# Cfp Properdin, Mus musculus [P11680]

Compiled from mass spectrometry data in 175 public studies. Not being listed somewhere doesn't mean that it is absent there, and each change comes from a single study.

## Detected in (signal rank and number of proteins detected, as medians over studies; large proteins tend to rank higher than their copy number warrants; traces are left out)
• peritoneal macrophages — no. 320 of 6800 (1 study)
• ascites — no. 160 of 1500 (2 studies, 140 to 180)
• efferent mesenteric lymph — no. 86 of 350 (1 study)
• synovial fluid — no. 200 of 2000 (1 study)
• blood serum — no. 92 of 350 (7 studies, 61 to 140)
• blood plasma — no. 110 of 430 (18 studies, middle half 98 to 140)
• bronchoalveolar lavage fluid — no. 150 of 690 (4 studies, 110 to 520)
• peritoneal exudate cells — no. 450 of 4700 (1 study)
• blood plasma (Mus musculus with Candida albicans) — no. 160 of 450 (1 study)
• afferent mesenteric lymph — no. 140 of 330 (1 study)
• cerebrospinal fluid — no. 350 of 1500 (6 studies, 270 to 980)
• mast cells — no. 1000 of 6600 (1 study)
• blood myeloid cells — no. 970 of 6000 (1 study)
• MutuDC cells — no. 1100 of 6400 (1 study)
• visceral adipose tissue — no. 1200 of 6300 (2 studies, 300 to 2100)
• J774A.1 cells — no. 1200 of 5900 (1 study)
• BV-2 cells — no. 1500 of 8100 (1 study)
• bone marrow-derived dendritic cells — no. 940 of 3200 (1 study)
• Hoxb8-derived macrophages — no. 1200 of 5100 (2 studies, 970 to 1500)
• subcutaneous adipose tissue — no. 1300 of 6200 (2 studies, 440 to 2300)
• splenic red pulp macrophages — no. 1400 of 6400 (1 study)
• aortic arch — no. 750 of 1700 (1 study)
• liver-recruited macrophages — no. 1400 of 4600 (1 study)
• cecal contents (microbial community with Mus musculus) — no. 900 of 1800 (1 study)
• urine — no. 750 of 1200 (2 studies, 230 to 1300)
• bone marrow monocytes — no. 1400 of 4100 (1 study)
• bone marrow-derived macrophages (Mus musculus with Mycobacterium avium) — no. 1000 of 2100 (1 study)
• subcutaneous white adipose tissue — no. 1800 of 6900 (2 studies, 1600 to 2100)
• Ba/F3 cells — no. 1700 of 4900 (1 study)
• immortalized bone marrow-derived macrophages — no. 1500 of 3900 (4 studies, 1200 to 2400)
• bone marrow neutrophils — no. 1600 of 4000 (3 studies, 1500 to 2000)
• peripheral nerve — no. 1400 of 2900 (1 study)
• bone marrow inflammatory monocytes — no. 2100 of 6700 (1 study)
• osteoclasts — no. 1500 of 3400 (1 study)
• lung neutrophils — no. 1600 of 3800 (1 study)
• brown adipose tissue — no. 1900 of 5300 (4 studies, 780 to 3700)
• bone marrow — no. 2000 of 5800 (2 studies, 850 to 3200)
• right atrium — no. 2100 of 5500 (2 studies, 2000 to 2100)
• epididymal white adipose tissue — no. 1900 of 4800 (5 studies, 940 to 2600)
• bloodstream-form parasites (Trypanosoma brucei brucei with Mus musculus) — no. 2000 of 5300 (1 study)
• peritoneal mast cells — no. 1900 of 4700 (1 study)
• left atrium — no. 2100 of 5300 (2 studies, 2100 to 2200)
• saliva — no. 1600 of 2700 (1 study)
• lung — no. 2500 of 6300 (7 studies, 1900 to 5400)
• thoracic aorta — no. 2900 of 7900 (1 study)
• bone marrow-derived macrophages — no. 2300 of 5100 (11 studies, middle half 1600 to 2900)
• heart — no. 2200 of 4200 (7 studies, 1400 to 3900)
• spleen — no. 2800 of 7100 (4 studies, 2100 to 4400)
• preosteoclasts — no. 2500 of 5600 (1 study)
• RAW264.7 cells — no. 2300 of 4500 (2 studies, 1400 to 3200)
• AML cells — no. 2600 of 5600 (1 study)
• lineage-negative bone marrow cells — no. 2300 of 4000 (1 study)
• sciatic nerve — no. 3000 of 6700 (4 studies, 1600 to 3600)
• right ventricle — no. 2600 of 5100 (1 study)
• pelvis — no. 3000 of 6100 (1 study)
• BMA3.1A7 cells — no. 2900 of 5500 (1 study)
• blood basophils — no. 2400 of 3700 (1 study)
• left ventricle — no. 3000 of 5300 (2 studies, 2200 to 3700)
• heart left ventricle — no. 2700 of 4200 (1 study)
• femur — no. 3300 of 6200 (1 study)
• Hoxb8-derived neutrophils — no. 2700 of 3900 (1 study)
• forearm bone — no. 3500 of 6400 (1 study)
• kidney — no. 3100 of 5200 (4 studies, 970 to 4800)
• thymus — no. 4100 of 7900 (2 studies, 3200 to 4900)
• liver — no. 3700 of 6000 (17 studies, middle half 3300 to 4300)
• B cells — no. 4200 of 7500 (1 study)
• CD8+ T cells — no. 4400 of 7700 (1 study)
• ovary — no. 4600 of 7900 (1 study)
• IMG microglial cells — no. 4600 of 7700 (2 studies, 4000 to 5300)
• gonadal white adipocytes — no. 4600 of 7600 (1 study)
• pancreas — no. 4800 of 7900 (1 study)
• cerebral cortex — no. 4700 of 6800 (1 study)
• mammary xenograft tumor (Homo sapiens with Mus musculus) — no. 5300 of 8300 (1 study)
• stomach — no. 5300 of 7700 (1 study)

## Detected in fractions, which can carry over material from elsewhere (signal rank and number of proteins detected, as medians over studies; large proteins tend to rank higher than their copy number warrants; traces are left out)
• blood serum, chylomicrons — no. 20 of 320 (1 study)
• blood serum, VLDL — no. 51 of 960 (1 study)
• bone marrow-derived macrophages, extracellular vesicles — no. 74 of 830 (1 study)
• blood serum, glycoprotein enrichment — no. 87 of 600 (1 study)
• blood plasma, VLDL — no. 49 of 170 (1 study)
• bone marrow-derived dendritic cells, phagosomes — no. 180 of 2300 (1 study)
• blood plasma, extracellular vesicles — no. 110 of 670 (1 study)
• blood serum, depleted of abundant proteins — no. 130 of 780 (3 studies, 120 to 690)
• bone marrow-derived macrophages, culture medium — no. 240 of 1200 (1 study)
• bone marrow neutrophils, neutrophil extracellular traps (Mus musculus with SFTS virus) — no. 600 of 4200 (1 study)
• bone marrow neutrophils, neutrophil extracellular traps — no. 860 of 4600 (1 study)
• MH-S cells, extracellular vesicles — no. 1100 of 4300 (1 study)
• gonadal white adipocytes, culture medium — no. 1800 of 6900 (1 study)
• bone marrow, membranes — no. 2400 of 8500 (1 study)

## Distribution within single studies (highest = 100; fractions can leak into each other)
• BV-2 cells 100

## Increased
• amniotic fluid of mouse fetuses; day 17 vs day 15: 4.1-fold (n=3)
• amniotic fluid of mouse fetuses; day 17 vs day 11: 15-fold (n=3)
• aorta segments of adult male Apoe-/- mice; angiotensin II infusion vs saline: 1.6-fold (n=48)
• whole aorta of Srf-floxed mice treated with tamoxifen; angiotensin II infusion vs no angiotensin II, in control mice: 2-fold (n=6)
• B cells purified from lymph nodes of adult C57BL/6 mice; anti-CD40 (40 h) vs naive: quantified only in CD40 (n=3)
• B cells purified from lymph nodes of adult C57BL/6 mice; anti-CD40 + IL-4 (40 h) vs naive: quantified only in CD40 + IL-4 (n=3)
• serum of mice; H. pylori gavage (4 weeks) vs water gavage: 2-fold (n=6)
• bone marrow-derived macrophages from mice; LPS (24 h) vs untreated, wild type: 3-fold (n=3)
• bone marrow-derived macrophages from mice; LPS (48 h) vs untreated, wild type: 4.7-fold (n=3)
• conditioned medium (secretome) of cultured wild-type mouse bone marrow-derived macrophages; M1 polarisation vs M0, wild-type macrophages: 2.5-fold (n=4)
• neutrophil extracellular traps released by mouse bone marrow neutrophils; LPS vs unstimulated: 1.5-fold (n=3)
• bronchoalveolar lavage fluid of mice; LPS (48 h) vs unchallenged, wild type mice: 2.1-fold
• bronchoalveolar lavage fluid of mice; LPS (48 h) vs unchallenged, mannose receptor knockout mice: 2.5-fold
• neutrophils differentiated from mouse Hoxb8 cells for 4 days vs mouse Hoxb8 cell-derived progenitors, before differentiation; day 4 neutrophils vs day 0 progenitors, control cells: 3.1-fold (n=3)
• immortalized adult-derived mouse microglial (IMG) cells; LPS (24 h) vs untreated, in wild type cells: 2.9-fold (n=3)
• immortalized adult-derived mouse microglial (IMG) cells; LPS (24 h) vs untreated, in Kdm5b knockout cells: 1.9-fold (n=3)
• immortalized bone-marrow-derived macrophages from mice; Pam3CSK4 (100 ng/mL, 6 h) vs untreated: 2.1-fold (n=3)
• immortalized bone-marrow-derived macrophages from mice; Pam3CSK4 priming then transfected Kdo2-lipid A vs untreated: 2-fold (n=3)
• immortalized bone-marrow-derived macrophages from mice; Pam3CSK4 priming then transfected lipid IVa vs untreated: 2.1-fold (n=3)
• liver of male C57BL/6 mice; CCl4 vs olive oil control: 1.7-fold (n=3)
• lung of adult C57BL/6J mice; bleomycin (21 days) vs PBS, in wild type: 1.8-fold (n=3)
• extracellular vesicles from mouse macrophage cultures; Ba-EVs (periodontitis model) vs control EVs: 3-fold (n=3)
• cultured primary mouse mast cells; IL-4 and IL-33 vs untreated: 1.6-fold (n=4)
• pancreas of mice; cerulein-induced acute pancreatitis vs sham: 2.2-fold (n=6)
• mouse RAW264.7 macrophage cell line; IFN-γ and LPS (24 h) vs untreated: 2.6-fold (n=3, technical repeats)
• RAW264.7-Dox-Cas9 mouse macrophage cells with Cas9 induced by doxycycline; LPS vs untreated, in ROSA control knockout cells: 1.7-fold (n=3)
• right ventricle of mice; Pkp2 conditional knockout vs control: 1.7-fold (n=5)
• back skin of adult mice; imiquimod with vehicle gel vs vehicle gel only: 2.2-fold (n=6)

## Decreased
• splenic CD23+ B cells from mice, purified and stimulated in vitro; TLR9 ligand added vs none, in wild-type B cells stimulated with anti-IgM and anti-CD40: 2.4-fold (n=4)
• splenic CD23+ B cells from mice, purified and stimulated in vitro; TLR9 ligand added vs none, in Rock1 knockout B cells stimulated with anti-IgM and anti-CD40: 2.4-fold (n=4)
• mouse Ba/F3 cells expressing FLT3-ITD with the insertion in the juxtamembrane domain; quizartinib (24 h) vs untreated: 5.6-fold (n=4)
• subcellular fractions of mouse Ba/F3 cells expressing FLT3-ITD in the juxtamembrane domain; midostaurin (100 nM, 24 h) vs untreated: 7.8-fold (n=4)
• blood plasma of C57BL/6 (Black) mice; 5 days after Trypanosoma brucei brucei infection vs before infection, in control Black mice: 2.9-fold (n=4)
• blood plasma of haptoglobin-knockout mice; 5 days after Trypanosoma brucei brucei infection vs before infection, in haptoglobin-knockout mice: 1.7-fold (n=4)
• serum of adult male DBA/2 mice; malaria-associated ARDS at 7 days post-infection vs uninfected control: 2-fold (n=4)
• serum of adult male DBA/2 mice; malaria-associated ARDS at 9 days post-infection vs uninfected control: 2-fold (n=4)
• DTT/ACN-treated serum of adult male DBA/2 mice; malaria-associated ARDS at 7 days post-infection vs uninfected control: 2.7-fold (n=4)
• TCA/acetone-precipitated serum of adult male DBA/2 mice; malaria-associated ARDS at 7 days post-infection vs uninfected control: 4.2-fold (n=4)
• TCA/acetone-precipitated serum of adult male DBA/2 mice; malaria-associated ARDS at 9 days post-infection vs uninfected control: 4.9-fold (n=4)
• bone marrow-derived macrophages differentiated in vitro with M-CSF from C57BL/6J mice; LPS plus dexamethasone vs LPS alone (24 h): 1.9-fold (n=4)
• cerebrospinal fluid of 3-month-old C57BL/6J mice; pexidartinib (PLX3397) microglia depletion vs untreated control: 3.9-fold (n=9)
• extracellular vesicles from J774 mouse macrophage cultures; Coxiella burnetii infection vs uninfected: 2.2-fold
• liver of male C57BL/6 mice; NPLC0393 vs no NPLC0393, both with CCl4: 1.8-fold (n=3)
• liver of C57BL/6J mice; 4 weeks vs 1 week of age: 1.9-fold (n=10)
• livers of adult female mice after 24 h fasting; hepatocyte Tsc1 knockout vs wild type: 1.4-fold (n=4)
• livers of adult female mice after 24 h fasting; hepatocyte Tsc1 knockout with RagA GTP vs wild type: 1.7-fold (n=4)
• liver of female Lal-/- (lysosomal acid lipase-deficient) mice; lanifibranor (30 mg/kg, 21 days) vs vehicle: 2-fold (n=4)
• lung of adult C57BL/6J mice; Adh5 knockout vs wild type, both bleomycin-treated: 1.6-fold (n=3)
• macrophages differentiated in culture from mouse Hoxb8 progenitors with M-CSF; poly(I:C) (10 µg/ml, 24 h) vs untrained: 2.2-fold (n=4)
• MutuDC dendritic cell line from mouse; CpG vs mock: 2.4-fold (n=3)
• RAW264.7-Dox-Cas9 mouse macrophage cells with Cas9 induced by doxycycline; Psmb7 knockout vs ROSA control knockout, both stimulated with LPS: 1.6-fold (n=3)

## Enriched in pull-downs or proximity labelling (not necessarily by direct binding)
• streptavidin pull-downs from mouse MuTuDC dendritic cells expressing TurboID-IRAP; biotin added vs no biotin, after yeast cell uptake: quantified only in with biotin (n=4)
• anti-FLAG pull-downs from testis nuclear extracts of adult mice; Flag-EZH1 pull-down vs untagged control: quantified only in EZH1-Flag (n=3)
• anti-FLAG pull-downs from testis nuclear extracts of adult mice; Flag-EZH2 pull-down vs untagged control: quantified only in EZH2-Flag (n=2)

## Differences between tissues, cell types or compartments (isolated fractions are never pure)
• Mus musculus; sorted mast cells vs total peritoneal exudate cells: 6.6-fold lower (n=6)
• heart tissue of mice; right atrium vs right ventricle: 2.3-fold higher (n=3)